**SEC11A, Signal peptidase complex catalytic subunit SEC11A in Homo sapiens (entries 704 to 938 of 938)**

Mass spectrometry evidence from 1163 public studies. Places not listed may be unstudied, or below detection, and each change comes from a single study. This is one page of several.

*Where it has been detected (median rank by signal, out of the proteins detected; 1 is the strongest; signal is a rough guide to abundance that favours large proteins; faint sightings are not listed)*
- NALM-6 cells  no. 4900 of 8100 (1 study)
- D283 Med cells  no. 5300 of 9600 (1 study)
- choroid plexus organoids  no. 4400 of 6300 (1 study)
- RC-K8 cells  no. 5000 of 7800 (1 study)
- LM2 cells  no. 5000 of 7400 (1 study)
- mammary xenograft tumor (Homo sapiens with Mus musculus)  no. 5200 of 8100 (1 study)

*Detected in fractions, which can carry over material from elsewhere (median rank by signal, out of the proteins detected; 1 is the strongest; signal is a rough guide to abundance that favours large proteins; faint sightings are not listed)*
- lung adenocarcinoma cell lines, membranes  no. 160 of 2200 (1 study)
- HEK293T cells, SEC61b-positive ER membrane vesicles  no. 150 of 1700 (1 study)
- SHEP21N cells, membranes  no. 250 of 3200 (1 study)
- SK-N-BE(2)-C cells, plasma membrane  no. 320 of 4900 (1 study)
- lung, extracellular vesicles  no. 210 of 1800 (1 study)
- A549 cells, early endosomes (Homo sapiens with Influenza A virus)  no. 440 of 7400 (1 study)
- NLF cells, plasma membrane  no. 340 of 4300 (1 study)
- SH-SY5Y cells, extracellular neuromelanin-like granules  no. 250 of 1900 (1 study)
- MOLM-13 cells, mitochondria  no. 260 of 2100 (1 study)
- SH-SY5Y cells, plasma membrane  no. 410 of 4600 (1 study)
- foreskin fibroblasts, cytoplasm  no. 480 of 5900 (1 study)
- K562 cells, mitochondria  no. 380 of 3100 (1 study)
- IMR-5 cells, plasma membrane  no. 450 of 4500 (1 study)
- NB-EBC1 cells, plasma membrane  no. 480 of 5000 (1 study)
- A549 cells, late endosomes (Homo sapiens with Influenza A virus)  no. 590 of 7200 (1 study)
- MCF7 cells, membrane and organelle fraction  no. 300 of 1800 (1 study)
- umbilical vein endothelial cells, mitochondria  no. 400 of 2900 (1 study)
- foreskin fibroblasts, nucleus  no. 500 of 4500 (1 study)
- dermal fibroblasts, extracellular matrix  no. 290 of 1400 (1 study)
- NBL-S cells, plasma membrane  no. 540 of 4800 (1 study)
- Kelly cells, plasma membrane  no. 450 of 3400 (1 study)
- neuroblastoma xenograft, plasma membrane  no. 510 of 4300 (1 study)
- IMR-90 cells, insoluble fraction  no. 690 of 7300 (1 study)
- THP-1 macrophages, lipid droplets  no. 320 of 1600 (1 study)
- SK-N-AS cells, plasma membrane  no. 540 of 4400 (1 study)
- umbilical vein endothelial cells, mitochondria (Homo sapiens with Acinetobacter baumannii)  no. 420 of 2600 (1 study)
- fibroblasts, mitochondria-enriched membranes  no. 460 of 3100 (1 study)
- HEK293F cells, sucrose cushion pellet  no. 380 of 2000 (1 study)
- glioblastoma cells, mitochondria-associated membranes  no. 750 of 7500 (1 study)
- MM.1S cells, cell surface  no. 480 of 2900 (1 study)
- BEAS-2B cells, nucleus  no. 540 of 3600 (1 study)
- HEK293F cells, microsomes  no. 540 of 3500 (1 study)
- myeloma plasma cells, cell surface  no. 410 of 2000 (1 study)
- ascites, extracellular vesicles  no. 490 of 2900 (1 study)
- HEK293T cells, mitochondria  no. 480 of 2800 (2 studies, 410 to 550)
- NGP cells, plasma membrane  no. 680 of 5500 (1 study)
- DOK cells, migrasomes  no. 440 of 2300 (1 study)
- induced pluripotent stem cells, mitochondria-enriched membranes  no. 540 of 3300 (1 study)
- BEAS-2B cells, cytoplasm  no. 590 of 3800 (1 study)
- 16HBE14o- cells, microvesicles  no. 620 of 3800 (1 study)
- AMO-1 cells, cell surface  no. 560 of 3000 (2 studies, 390 to 740)
- IMR-90 cells, soluble fraction  no. 870 of 7100 (1 study)
- K562 cells, mitochondria insoluble fraction  no. 540 of 2700 (1 study)
- U2OS cells, mitochondrial membranes  no. 630 of 3600 (1 study)
- HAP1 cells, mitochondria  no. 550 of 2700 (1 study)
- iPSC-derived cardiac fibroblast matrix, decellularized extracellular matrix  no. 800 of 5700 (1 study)
- engineered vascular tissue, soluble extract  no. 980 of 8100 (1 study)
- kidney tubulointerstitium, cellular fraction  no. 480 of 2000 (1 study)
- liver, microsomes  no. 670 of 3800 (1 study)
- glomerulus, cellular fraction  no. 540 of 2300 (1 study)
- myoblasts, membranes  no. 620 of 3000 (1 study)
- MDA-MB-231 cells, nucleus  no. 780 of 4600 (1 study)
- BEL-1 cells, cell surface  no. 560 of 2300 (1 study)
- ARPE-19 cells, late endosomes  no. 580 of 2400 (1 study)
- apoptotic bodies, extracellular vesicles  no. 570 of 2200 (1 study)
- HEK293 cells, mitochondria  no. 1000 of 6900 (3 studies, 710 to 1200)
- engineered vascular tissue, ECM-enriched extract (guanidine)  no. 1100 of 7800 (1 study)
- HEK293 cells, exported nanoparticle-condensate complexes  no. 630 of 2500 (1 study)
- ARPE-19 cells, early endosomes  no. 680 of 2600 (1 study)
- fetal cortex cerebroids, insoluble extracellular matrix fraction  no. 680 of 2500 (1 study)
- U2OS cells, chromatin  no. 880 of 4100 (2 studies, 720 to 1000)
- HEK293T cells, REEP5-positive ER membrane vesicles  no. 870 of 3700 (1 study)
- MRC-5 cells, membranes  no. 780 of 2800 (1 study)
- L363 cells, cell surface  no. 810 of 3000 (1 study)
- NCCIT cells, membranes  no. 890 of 3400 (1 study)
- PNT2 cells, membranes  no. 840 of 3000 (1 study)
- vascular smooth muscle cells, extracellular vesicles  no. 960 of 3900 (1 study)
- HEK293T cells, microsomes  no. 1200 of 5600 (1 study)
- liver, low-speed pellet  no. 960 of 3600 (1 study)
- brain microvascular endothelial cells, extracellular vesicles  no. 860 of 2900 (1 study)
- metastatic melanoma tissue, extracellular vesicles  no. 1200 of 6000 (1 study)
- U2OS cells, mitochondria-enriched membranes  no. 1100 of 3900 (1 study)
- virions (Zaire ebolavirus with Homo sapiens)  no. 1000 of 3300 (1 study)
- rhabdomyosarcoma cells, membranes  no. 1200 of 4500 (1 study)
- kidney organoids, cellular fraction  no. 1200 of 4100 (1 study)
- cerebral cortex, microvessels  no. 1700 of 6100 (1 study)

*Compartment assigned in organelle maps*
- endoplasmic reticulum  Flp-In 293 cells, MRC-5 cells, fibroblasts, HFFF2 cells, U2OS cells, liver, HEK293 cells, SGBS adipocytes, CFBE41o- cells, A549 cells

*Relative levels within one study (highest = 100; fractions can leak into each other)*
- thyroid cancer cells 100, upper aerodigestive tract cancer cell lines 86, central nervous system cancer cell lines 77, autonomic ganglia cancer cell lines 70, down to haematopoietic and lymphoid cancer cell lines 41
- HCC1569 cells 100, HCC1954 cells 80, BT-549 cells 78, LCC2 cells 78, down to HCC1937 cells 51
- hepatocytes 100, hepatic stellate cells 66, Kupffer cells 41, liver sinusoidal endothelial cells 22
- induced pluripotent stem cells 100, HT-29 cells 96, RKO cells 50
- BEL-1 cells cell surface 100, KOPN-8 cells cell surface 63, RS4;11 cells cell surface 41, EBV B lymphoblastoid cells cell surface 41, down to SUP-B15 cells cell surface 12
- HL-60 cells 100, MM1 cells 77, Mono-Mac-6 cells 76, THP-1 cells 75, down to RS4;11 cells 24
- SK-MEL-3 cells 100, RPMI-7951 cells 89, G-361 cells 52, SH-4 cells 49, down to A375 cells 28
- TALL-104 cells 100, Kasumi-10 cells 84, COG-LL-394h cells 74, COG-LL-355h cells 70, down to RPMI-8402 cells 37
- SU.86.86 cells 100, TT cells 72, KYSE-270 cells 52, COR-L24 cells 37
- Caco-2 cells membranes 100, PNT2 cells membranes 93, SK-BR-3 cells membranes 26
- CAL-33 cells 100, SK-N-AS cells 82, HEK293T cells 60, Jurkat cells 46
- PLC/PRF/5 cells 100, HuH-6 cells 72, HepG2 cells 68, SNU-387 cells 66, down to SNU-182 cells 33
- MCF7 cells 100, LPS141 cells 85, A431 cells 79, SK-MEL-147 cells 74, down to Jurkat cells 39
- SW1990 cells 100, AsPC-1 cells 61, HPAC cells 47, MIA PaCa-2 cells 46, down to PANC-1 cells 32
- PLC/PRF/5 cells 100, Huh-6 cells 72, HepG2 cells 68, SNU-387 cells 66, down to SNU-182 cells 33
- astrocytes 100, GIN28 cells 62, GIN31 cells 44, GIN8 cells 38
- fractions of neural stem cells: nucleus 100, whole 81, cytosol 49
- fractions of HEK293T cells: REEP5-positive ER membrane vesicles 100, microsomes 8, whole 3
- fractions of HEK293T cells: SEC61b-positive ER membrane vesicles 100, microsomes 15, whole 4
- fractions of MDA-MB-231 cells: motile vesicles 100, large extracellular vesicles 90, blebbisomes 46, small extracellular vesicles 2

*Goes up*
- PR8 virus with NS1 F103/M106 infection vs mock, in human A549 cells: 1.7x (n=6)
- PRDX6 knockdown vs control siRNA, both with 4 Gy ionizing radiation, in human A549 lung carcinoma cells: 1.5x (n=3)
- osteogenic induction for 14 days vs growth medium (day 0), mock control cells, in human ASC/TERT1 adipose-derived mesenchymal stem cells carrying an empty vector: 3.3x (n=3)
- osteogenic induction for 14 days vs growth medium (day 0), control shRNA cells, in human ASC/TERT1 adipose-derived mesenchymal stem cells carrying a control shRNA vector: 2.1x (n=3)
- adipogenic differentiation (14 days) vs undifferentiated, in human bone marrow-derived mesenchymal stromal cells expanded in culture: 1.5x (n=5)
- day 25 vs day 0 of differentiation, in human cerebral organoids derived from stem cells: 1.3x (n=4)
- cortical organoids (IDMA medium) vs undifferentiated iPSCs, in 10-week cortical organoids differentiated from human induced pluripotent stem cells vs human induced pluripotent stem cells (UCLiOO017-A-1 line): 1.6x (n=3)
- cortical organoids (BrainPhys medium) vs undifferentiated iPSCs, in 10-week cortical organoids differentiated from human induced pluripotent stem cells vs human induced pluripotent stem cells (UCLiOO017-A-1 line): 3x (n=3)
- Toxoplasma gondii infection vs uninfected, in cultured human cells: 1.5x (n=6)
- covalent PIN1 inhibitor CL71 vs DMSO, in cultured human cells: 1.3x (n=2)
- Torin plus ATR inhibitor vs Torin alone, in cultured human cells (FamB set): 1.4x (n=4)
- 60 days of differentiation vs undifferentiated stem cells, in human neocortex-derived neuroepithelial stem cell cultures: 1.6x (n=3)
- Barrett's esophagus vs normal esophagus, in esophageal biopsies from humans: 2x (n=5)
- MG132 vs DMSO in complete medium, in human HEK293T cells: 2.8x (n=4)
- MG132 vs DMSO in cysteine-free medium, in human HEK293T cells: 3.1x (n=4)
- HNF4A DNA-binding domain deletion vs wild type, at day 9, in hepatic progenitor cells (day 9 of differentiation) derived from human embryonic stem cells: 1.6x (n=4)
- HCMV infection (48 h) vs mock, in ZAP knockout cells, in human HFF-1 foreskin fibroblasts: 1.6x (n=4)
- RSL3 vs vehicle (DMSO), in human HT-1080 fibrosarcoma cells: 1.3x (n=3)
- replicative senescent vs proliferative, both ATP-supplemented, in NP-40-insoluble fraction of human IMR90 lung fibroblasts: 1.6x (n=4)
- FAM134A/B/C triple knockout vs wild type, in day-12 induced neurons derived from human H9 embryonic stem cells: 1.3x (n=3)
- FAM134A/B/C, TEX264 and CCPG1 quintuple knockout vs wild type, in day-12 induced neurons derived from human H9 embryonic stem cells: 1.3x (n=3)
- ATG12 knockout vs wild type, in human H9 embryonic stem cell-derived induced neurons at day 20 of differentiation: 1.3x (n=4)
- day 4 of differentiation vs day 0 iPSCs, in human Ff-I01 iPSCs differentiated into hepatocyte-like cells in 2D culture: 2.8x (n=2)
- day 7 of differentiation vs day 0 iPSCs, in human Ff-I01 iPSCs differentiated into hepatocyte-like cells in 2D culture: 3.6x (n=3)
- day 9 of differentiation vs day 0 iPSCs, in human Ff-I01 iPSCs differentiated into hepatocyte-like cells in 2D culture: 2.6x (n=3)
- day 11 of differentiation vs day 0 iPSCs, in human Ff-I01 iPSCs differentiated into hepatocyte-like cells in 2D culture: 2.8x (n=3); this study has 3 more such comparisons
- TGF-β1 (10 days) vs untreated, in human MCF10A cells: 1.3x (n=2)
- formalin-fixed paraffin-embedded vs fresh frozen preservation, in WHO grade I meningioma tumour tissue from patients: 3.2x (n=8)
- RMC-7977 (168 h) vs DMSO, in human PANC-1 pancreatic cancer cells: 1.7x (n=3)
- JWJ-01-306 (5 days) vs DMSO, in human pancreatic ductal adenocarcinoma cells: 2.2x (n=3)
- day 18 vs day 0 of neuronal induction, 3D culture, in human ReNcell neural stem cells differentiated into neurons: 1.3x (n=2)
- 10 µM TBBPA vs DMSO (8 days), in in vitro differentiated human SGBS adipocytes: 2.5x (n=4)
- 10 µM TCBPA vs DMSO (8 days), in in vitro differentiated human SGBS adipocytes: 1.9x (n=4)
- retinoic acid in 10% FBS for 6 days vs undifferentiated, in human SH-SY5Y neuroblastoma cells: 2.4x (n=3)
- retinoic acid then retinoic acid plus TPA in 10% FBS for 6 days vs undifferentiated, in human SH-SY5Y neuroblastoma cells: 2.5x (n=3)
- retinoic acid in 3% FBS for 6 days vs undifferentiated, in human SH-SY5Y neuroblastoma cells: 1.8x (n=3)
- retinoic acid then retinoic acid plus TPA in 3% FBS for 6 days vs undifferentiated, in human SH-SY5Y neuroblastoma cells: 1.8x (n=3)
- FB23-2 (8 µM, 24 h) vs DMSO, in patient-derived SU-DIPGXIII diffuse midline glioma cells: 3.5x (n=3)
- hypoxia vs normoxia, both at pH 7.4, in human SW1222 colorectal cancer cells: 2.5x (n=3)
- Semliki Forest virus infection vs mock, in human THP-1 cells: 1.9x (n=4)
- MVA infection (12 h) vs mock-infected (12 h), in PMA-differentiated human THP-1 macrophages: 1.4x (n=2)
- MVA infection with cytosine arabinoside (12 h) vs mock-infected (12 h), in PMA-differentiated human THP-1 macrophages: 1.3x (n=2)
- PMA-differentiated M0 macrophages vs undifferentiated THP-1 monocytes, in PMA-differentiated human THP-1 macrophages vs human THP-1 cells: 2.2x (n=3)
- DON plus prostratin vs untreated, in human U1 promonocytic cells latently infected with HIV-1: 1.3x (n=3)
- DON vs untreated, in human U937 promonocytic cells: 1.5x (n=3)
- DON plus prostratin vs untreated, in human U937 promonocytic cells: 1.5x (n=3)

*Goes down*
- thalidomide-degrader-resistant vs parental, in human A1847 ovarian cancer cells: 2.6x (n=4)
- NS1 G184R vs NS1 G184 virus (F103/M106 background), in human A549 cells: 1.5x (n=6)
- NS1 G184R vs NS1 G184 virus (dsRNA-binding mutant, F103/M106 background), in human A549 cells: 1.7x (n=6)
- SARS-CoV-2 infection vs mock, in primary human brain astrocytes cultured from healthy cortical tissue: 1.3x (n=3)
- HIV-1 and SARS-CoV-2 co-infection vs mock, in primary human brain astrocytes cultured from healthy cortical tissue: 1.4x (n=3)
- EBV infection (2 days) vs uninfected, in primary B cells isolated from human peripheral blood and cultured: 1.5x (n=3)
- EBV infection (4 days) vs uninfected, in primary B cells isolated from human peripheral blood and cultured: 1.9x (n=3)
- EBV infection (7 days) vs uninfected, in primary B cells isolated from human peripheral blood and cultured: 1.9x (n=3)
- EBV infection (14 days) vs uninfected, in primary B cells isolated from human peripheral blood and cultured: 1.7x (n=3)
- EBV infection (28 days) vs uninfected, in primary B cells isolated from human peripheral blood and cultured: 1.4x (n=3)
- 7 days storage vs immediate processing, citrate tube, in large extracellular vesicles isolated from blood plasma of healthy adults: 7.7x (n=3)
- BT-549 triple-negative breast cancer cells vs non-tumorigenic MCF-10A cells, in human BT-549 breast cancer cells vs human MCF-10A breast epithelial cells: 1.9x (n=9)
- SARS-CoV-2 infection (24 h) vs mock, in human Calu-3 cells: 1.3x (n=3)
- day 70 vs day 0 of differentiation, in human cerebral organoids derived from stem cells: 1.3x (n=4)
- day 120 vs day 0 of differentiation, in human cerebral organoids derived from stem cells: 1.5x (n=4)
- Torin vs DMSO, in cultured human cells (FamC set): 1.3x (n=4)
- Torin vs DMSO, in cultured human cells (FamB set): 1.3x (n=4)
- 14 days of differentiation (PBS) vs undifferentiated, in human neural stem cells differentiated in culture for 14 days vs human neural stem cells in culture: 1.6x (n=3)
- neoplastic parenchyma vs histologically healthy acinar parenchyma, in microdissected parenchymal regions of pancreas from pancreatic ductal adenocarcinoma patients: 1.7x (n=9)
- Ngn2-induced neurons (18 days) vs hiPSCs, in human hiPSC-derived Ngn2-induced neurons vs human hiPSCs: 1.8x (n=2)
- day 15 vs day 9 of differentiation, in human iPSC-derived NGN2-induced glial-free excitatory neurons (igNeurons) differentiated from iPSCs: 1.5x (n=3)
- day 40 neurons vs undifferentiated iPSCs, in human iPSC-derived NGN2-induced glial-free excitatory neurons (igNeurons) differentiated from iPSCs: 1.7x (n=3)
- day 14 of neuronal differentiation vs undifferentiated iPSCs, in human KOLF2.1J iPSCs differentiated into neurons in culture: 2.2x (n=5)
- differentiation day 3 (72 h) vs proliferating myoblasts (day -1), in immortalized human KM155C25 skeletal muscle satellite cells: 1.6x (n=3)
- differentiation day 4 (96 h) vs proliferating myoblasts (day -1), in immortalized human KM155C25 skeletal muscle satellite cells: 2x (n=3)
- hepatocellular carcinoma tumor vs adjacent non-tumor tissue, in liver tissue from patients with hepatocellular carcinoma: 1.6x (n=124)
- LNCaP prostate cancer cells vs benign RWPE-1 cells, both in MEM, in human LNCaP prostate cancer cells vs human RWPE-1 benign prostate epithelial cells: 2x (n=3)
- miR-200c knockout vs wild type, both treated with 5 µM doxorubicin for 6 h, in human MCF7 breast cancer cells: 1.8x (n=3)
- MDA-MB-231 triple-negative breast cancer cells vs non-tumorigenic MCF-10A cells, in human MDA-MB-231 breast cancer cells vs human MCF-10A breast epithelial cells: 2.6x (n=9)
- neural progenitor cells vs pluripotent stem cells, in neural progenitor cells differentiated from human induced pluripotent stem cells vs human induced pluripotent stem cells: 2.1x (n=6)
- acinar cell carcinoma vs normal, in formalin-fixed paraffin-embedded pancreas tissue from people: 1.8x (n=9)
- pancreatoblastoma vs normal, in formalin-fixed paraffin-embedded pancreas tissue from people: 1.5x (n=9)
- pancreatic ductal adenocarcinoma vs normal, in formalin-fixed paraffin-embedded pancreas tissue from people: 1.5x (n=9)
- 5 uM brequinar (7 days) vs DMSO, in human PaTu-8902 pancreatic cancer cells: 1.7x (n=3)
- PC3 prostate cancer cells vs benign RWPE-1 cells, both in MEM, in human PC3 prostate cancer cells vs human RWPE-1 benign prostate epithelial cells: 2x (n=3)
- MZ1-resistant vs parental, in human SUM159 breast cancer cells: 1.8x (n=4)
- reconditioning with whole blood vs decellularized, in tissue-engineered human veins: 1.4x (n=15)

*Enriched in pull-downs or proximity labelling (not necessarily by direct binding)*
- TurboID-KCNK3 pull-down vs YFP or empty-vector control, in streptavidin pull-downs of biotinylated proteins from human cells expressing TurboID constructs: 2.1x (n=4)
- TXNDC15-GFP pull-down vs control IP, in GFP pull-downs from human cultured epithelial cells: 150x (n=2)
- x-alk-IAA probe with UV vs DMSO vehicle, in neutravidin pull-downs of clicked probe-labeled proteins from human epithelial cancer cells: quantified only in x-alk-IAA UV (n=4)
- x-alk-IAA probe with UV vs without UV, in neutravidin pull-downs of clicked probe-labeled proteins from human epithelial cancer cells: 6.3x (n=4)
- FLAG-TurboID-UPF1 vs FLAG-TurboID alone, in SMG7 knockout cells, in streptavidin pull-downs of biotinylated proteins from human Flp-In T-REx 293 cells expressing FLAG-TurboID constructs: quantified only in UPF1 SMG7 KO (n=3)
- GFP-FIP200 pull-down vs GFP alone, complete medium, in GFP-Trap pull-downs from doxycycline-induced human Flp-In T-REx 293 cells: 2.5x (n=3)
- GFP-FIP200 pull-down vs GFP alone, EBSS starvation for 2 h, in GFP-Trap pull-downs from doxycycline-induced human Flp-In T-REx 293 cells: 3.9x (n=3)
- Af1521 beads vs empty beads, with wild-type PARP14 expressed, in Af1521 macrodomain pull-downs from human HEK293T cells expressing YFP-PARP14 vs empty control-bead pull-downs from human HEK293T cells expressing YFP-PARP14: 2.6x (n=5, technical repeats)
- Af1521 beads vs empty beads, with macrodomain 1 mutant PARP14 expressed, in Af1521 macrodomain pull-downs from human HEK293T cells expressing YFP-PARP14 vs empty control-bead pull-downs from human HEK293T cells expressing YFP-PARP14: 2.3x (n=5, technical repeats)
- EMC1-myc (Bpa variants) pull-down vs empty vector control, in anti-myc pull-downs from human HEK293T cells: 5x (n=4)
- TOMM22-FLAG pull-down vs empty vector pull-down, in anti-FLAG pull-downs from mitochondria of human HEK293T cells: 4.9x (n=4)
- TOMM22-FLAG pull-down vs empty vector pull-down, both after tBu-PhoX crosslinking, in anti-FLAG pull-downs from mitochondria of human HEK293T cells: 4.4x (n=5)
- HA-p7 pull-down vs untagged Jc1 control, in anti-HA pull-downs from human Huh-7.5 hepatoma cells transfected with HCV Jc1 RNA: 390x (n=3)
- IFNAR1-TurboID vs Lyn11-GFP-TurboID, both with IFN-α2 for 20 min, in streptavidin pull-downs of biotinylated proteins from human MRC-5/hTERT lung fibroblasts expressing TurboID fusions: quantified only in IFNAR1 20 min (n=3)
- IFNAR1-TurboID vs Lyn11-GFP-TurboID, both with IFN-α2 for 60 min, in streptavidin pull-downs of biotinylated proteins from human MRC-5/hTERT lung fibroblasts expressing TurboID fusions: quantified only in IFNAR1 60 min (n=3)
- STAT1-TurboID vs TurboID-GFP, no IFN-α2, in streptavidin pull-downs of biotinylated proteins from human MRC-5/hTERT lung fibroblasts expressing TurboID fusions: 2.2x (n=3)
- STAT1-TurboID vs TurboID-GFP, both with IFN-α2 for 20 min, in streptavidin pull-downs of biotinylated proteins from human MRC-5/hTERT lung fibroblasts expressing TurboID fusions: 2.4x (n=3)
- 673A-Ald probe pull-down vs DMSO no-probe control, in streptavidin pull-downs from human cells with doxycycline-induced NRAS Q61R expression after 14 days of senescence induction: 12x (n=4)
- 673A-MA probe pull-down vs DMSO no-probe control, in streptavidin pull-downs from human cells with doxycycline-induced NRAS Q61R expression after 14 days of senescence induction: 6.1x (n=4)
- probe 2 vs Navtemadlin alone without probe, in streptavidin-enriched proteins from human SJSA-1 cells photo-crosslinked with clickable probes: quantified only in Probe 2 (n=4)
- OB-b3 probe (1 µM) vs null probe (20 µM), in biotin-azide Neutravidin pull-downs of photo-crosslinked probe-labelled proteins from human SJSA-1 cells: quantified only in OB-b3 probe (n=4)
- OP-1 probe (10 µM) vs null probe (20 µM), in biotin-azide Neutravidin pull-downs of photo-crosslinked probe-labelled proteins from human SJSA-1 cells: quantified only in OP-1 probe (n=4)
- PP-2 probe (5 µM) vs null probe (20 µM), in biotin-azide Neutravidin pull-downs of photo-crosslinked probe-labelled proteins from human SJSA-1 cells: quantified only in PP-2 probe (n=4)
- OB-b3 probe vs parent compound OB-b alone, in streptavidin-type (NeutrAvidin) enrichment of probe-labelled proteins from human SJSA-1 cells: quantified only in probe (n=4)
- probe PP-2 vs parent compound without probe, in biotin-neutravidin enrichments of photo-crosslinked, clicked proteins from human SJSA-1 osteosarcoma cells: quantified only in probe (n=4)
- Env BioID vs negative control, in BioID proximity-labelled proteins from human T-REx HEK293 cells: 12x (n=4)
- NS2A BioID vs negative control, in BioID proximity-labelled proteins from human T-REx HEK293 cells: 9.5x (n=3)
- NS2B BioID vs negative control, in BioID proximity-labelled proteins from human T-REx HEK293 cells: 3.5x (n=4)
- NS4A BioID vs negative control, in BioID proximity-labelled proteins from human T-REx HEK293 cells: 7.9x (n=4); this study has 2 more such comparisons

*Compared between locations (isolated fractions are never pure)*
- embryonal carcinoma cells vs foreskin fibroblasts, in Homo sapiens: 1.9x lower (n=3)
- immune-enriched vs tumor-enriched cellular neighborhood, in archival FFPE triple-negative breast cancer tissue, laser-microdissected cellular neighborhoods: 1.5x higher (n=4)
- membrane/organelle fraction vs cytosol, resting cells, in Homo sapiens CD4+ T cells: 4x higher (n=3)
- isolated cerebral vessels vs bulk cortical tissue, in cortical brain tissue of healthy adult humans: 50x higher (n=4)
- embryonic stem cells vs foreskin fibroblasts, in Homo sapiens: 1.7x lower (n=3)
- foreskin fibroblasts vs H9 embryonic stem cells, in Homo sapiens: 1.3x higher (n=3)
- plasma membrane vs crude membrane in HBMEC/ciB cells, in Homo sapiens HBMEC/ciB cells: 1.5x lower (n=3)
- plasma membrane vs crude membrane in hCMEC/D3 cells, in Homo sapiens hCMEC/D3 cells: 1.5x lower (n=3)
- immortalized HCMEC/D3 cells vs primary HBMVEC, in Homo sapiens: 1.5x lower (n=3)
- microsomes vs cell lysate, in human HEK293T cells expressing cleavable epitope-tagged SEC61b: 2.6x higher (n=3)
- HepG2 cells vs PH5CH hepatocytes, in Homo sapiens: 1.6x higher (n=3)
- hiPS cells vs HEK293 cells, both carrying inducible KRAB-dCas9, in Homo sapiens: 2.5x higher (n=3)
- neurites vs somata, wild-type ZNF804A, in Homo sapiens iPSC-derived cortical neurons: 1.6x lower (n=5)
- liver sinusoidal endothelial cells vs hepatocytes, in Homo sapiens: 4.2x lower (n=3)
- MoVes vs small EVs, in extracellular vesicles from human MDA-MB-231 breast cancer cells: 52x higher (n=3)
- nucleus vs cytosol, in human neural stem cells: 2x higher (n=4)
- islets vs exocrine tissue, non-pregnant, in Homo sapiens: 2x lower (n=6)
- RKO cells vs iPSCs, in Homo sapiens: 2x lower (n=3)
- skull vs pelvis, in Homo sapiens: 1.7x lower (n=15)
- whole adipose tissue vs stromal vascular fraction, in Homo sapiens: 1.5x lower (n=7)